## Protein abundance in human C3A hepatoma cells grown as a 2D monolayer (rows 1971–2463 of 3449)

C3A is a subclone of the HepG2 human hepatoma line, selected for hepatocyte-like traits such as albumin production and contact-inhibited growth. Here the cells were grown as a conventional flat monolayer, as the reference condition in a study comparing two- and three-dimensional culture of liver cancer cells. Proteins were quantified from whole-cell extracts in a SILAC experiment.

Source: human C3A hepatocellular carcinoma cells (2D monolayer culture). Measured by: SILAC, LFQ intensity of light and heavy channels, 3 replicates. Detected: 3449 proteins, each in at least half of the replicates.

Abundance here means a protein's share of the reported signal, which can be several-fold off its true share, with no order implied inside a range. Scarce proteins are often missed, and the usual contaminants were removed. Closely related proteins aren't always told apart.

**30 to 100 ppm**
ABI1; ACACA; ACAD10; ACBD3; ACOT9; ACOX2; ACOX3; ACP2; ACSF3; ACSL1; ACTL6A; ADD1; ADD3; ADPGK; ADPRS; ADSS2; AGFG1; AGL.
AGPAT5; AIP; AKAP12; AKAP8L; AMPD2; ANKFY1; AP2S1; ARFGEF2; ARHGAP17; ARHGAP18; ARHGEF1; ARHGEF16; ARL3; ARL6IP1; ARPC5L; ARSL; ASCC3; ATG4B.
ATOX1; ATP2B1; AUH; B2M; BAG6; BCAS2; BDH1; BST2; BUD31; C11orf98; C19orf53; C6orf120; CAPG; CASP3; CBX1; CCDC124; CCDC22; CCDC86.
CCL20; CCN2; CD151; CD99; CDA; CDK1; CDS2; CEMIP2; CERT1; CFAP20; CFL2; CHCHD2/CHCHD2P9; CHERP; CHMP1B; CHORDC1; CIAO2B; CIAPIN1; CLASP1.
CLIP1; CLPB; CLTB; CMAS; CMBL; CNBP; CNOT1; CNOT9; COA6; COG3; COG4; COPS5; COQ6; COQ7; CPSF1; CPSF2; CPSF3; CPSF7.
CRNKL1; CRTAP; CSK; CSNK1A1; CSTF2; CTBP1; CTH; CTR9; CUL1; CUL2; CUL4A; CUL4B; CYP51A1; DARS2; DBNL; DBT; DCAF13; DCTN5.
DCTPP1; DDX10; DDX39A; DDX3Y; DECR2; DERA; DHRS3; DHRS7; DHX30; DHX38; DLG1; DNAJC10; DNAJC3; DNASE2; DNM1L; DNTTIP2; DPP9; DYNC1LI1.
DYNLT1; ECPAS; EIF2A; EIF2AK2; EIF2B1; EIF2B2; EIF2B4; ELAC2; ELMOD2; ELP1; EMC2; EMD; EPHA2; EPS15L1; ERAP1; ERMP1; ESPN; ESYT2.
EXOSC1; EXOSC4; EXOSC6; FAF2; FAM114A1; FAM3C; FAM98A; FAM98B; FASTKD2; FASTKD5; FBXO22; FDX1; FECH; FERMT2; FKBP11; FKBP8; FN3KRP; FNDC3B.
FNTA; FOXRED1; GADD45GIP1; GALNT2; GBA1; GBF1; GCHFR; GLT8D1; GMPPA; GMPPB; GMPR2; GNA13; GNAI2; GNAI3; GOLGA3; GPRC5C; GRSF1; GTF2F2.
H2AC21; HACD2; HAT1; HDAC1; HDDC3; HEBP1; HIP1R; HMBS; HNF4A; HPCAL1/HPCA; HS1BP3; HS2ST1; HSD17B8; HSDL1; HSPA13; IGFBP1; ILK; ILKAP.
IMP3; INPP5D; ITGAV; ITPR2; ITPRID2; JAGN1; JMJD6; KPNA2; KPNA4; KYAT3; LACTB2; LAMTOR1; LANCL1; LARP7; LGMN; LIMS1; LLPH; LNPK.
LPCAT1; LPGAT1; LPP; LRBA; LRP1; LRRFIP1; LSM6; LYAR; LYPLAL1; LYRM4; MAN2A1; MAP2K3; MAPK14; MAPK3; MBNL1; MECR; METAP2; MFAP1.
MFN2; MINPP1; MIPEP; MMUT; MRPL1; MRPL14; MRPL17; MRPL19; MRPL2; MRPL20; MRPL27; MRPL28; MRPL33; MRPL40; MRPL48; MRPL49; MRPL58; MRPS12.
MRPS16; MRPS25; MRPS30; MRPS6; MSH6; MTARC1; MTHFS; MTIF2; MYLK; MYO1A; MYO1E; NADK2; NAE1; NAGA; NCAPG; NCKAP1; NCOA5; NDRG1.
NDUFA1; NDUFA2; NDUFB1; NDUFB3; NDUFB7; NDUFB8; NDUFS6; NECAP2; NEK9; NELFA; NELFB; NFU1; NGDN; NIBAN2; NIF3L1; NINJ1; NLN; NOB1.
NOC4L; NOL10; NOL11; NOL7; NOP16; NOP9; NOSIP; NPTN; NSA2; NT5C3A; NUBP1; NUDT8; NUMA1; NUMB; NUP133; NUP160; NUP214; NUP35.
NUP85; NUP88; NUP98; NXF1; OXA1L; OXSR1; P3H1; P4HA2; PAPOLA; PAPSS2; PBDC1; PCM1; PDCD4; PDPK1/PDPK2P; PDS5B; PDXDC1; PDZK1/PDZK1P1; PEF1.
PFDN5; PICALM; PIGS; PIH1D1; PIN1; PIN4; PITHD1; PITPNA; PKP2; PLCG1; PLOD2; PLRG1; PLS1; PLXNB2; PPAN; PPIG; PPIL3; PPP1R12A.
PPP1R13L; PPP1R8; PPP2R2A; PPP4C; PPP4R2; PPP5C; PPP6C; PPWD1; PRKAA1; PRODH2; PRPF3; PRPS1; PRR14L; PSMD10; PTGES2; PTK7; PUM3; PWP1.
QKI; QPCTL; RABEPK; RAP1A; RAP2C; RARS2; RBKS; RBM12; RBM4; RBX1; RCL1; RGN; RHOT2; RMDN1; RNF13; RPA2; RPIA; RPRD1A.
RPS4Y1; RRP7A; RSL24D1; RTN4IP1; SARDH; SCAMP1; SCAMP2; SCAMP3; SCO2; SCYL1; SDCBP2; SDSL; SEC16A; SEH1L; SEPHS2; SF3B5; SF3B6; SH3GLB1.
SHMT1; SIGMAR1; SLC25A12; SLC25A24; SLC30A1; SLC39A14; SMARCA4; SMARCAD1; SMARCC2; SMCHD1; SMIM1; SMS; SMYD5; SNAP23; SNW1; SNX9; SORL1; SORT1.
SPAG9; SQLE; SRPK1; SSR2; STAMBP; STK24; STRN3; STX12; STX4; SUGT1; SULT1C2; SUN2; SUOX; SUPT5H; SUPT6H; SYMPK; SYVN1; TAPBP.
TBC1D24; TFPI; THNSL1; THOC2; THUMPD1; TIMM8A; TIMM9; TMED1; TNS3; TOM1; TPMT; TPP2; TRAPPC3; TRIP11; TRIP12; TRMT10C; TRMT6; TRNT1.
TRUB1; TSG101; TTC1; TXNL1; TYMP; U2SURP; UBA5; UBE2M; UBE2Z; UBE3A; UBQLN1; UBTF; UBXN4; UCHL5; UFM1; UNC13D; UNG; UTP18.
UTP6; UXS1; VARS2; VPS16; VPS28; VWA8; WASHC5; WDR18; WDR46; WDR74; WFS1; XAB2; XPNPEP3; XYLB; YARS2; YES1; YIPF3; YME1L1.
YTHDF2; YTHDF3; ZC3HAV1; ZCCHC3; ZFR; ZNF622; ZYX.